# cnrip1a, CB1 cannabinoid receptor-interacting protein 1 in Danio rerio

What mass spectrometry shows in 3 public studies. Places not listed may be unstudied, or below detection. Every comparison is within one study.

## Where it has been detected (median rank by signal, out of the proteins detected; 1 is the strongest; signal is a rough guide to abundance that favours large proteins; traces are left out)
- tectum and habenula [rank 250 of 720 (1 study)]
- telencephalon [rank 290 of 700 (1 study)]
- eye [rank 1600 of 2700 (1 study)]
- larval trunk [rank 3500 of 5700 (1 study)]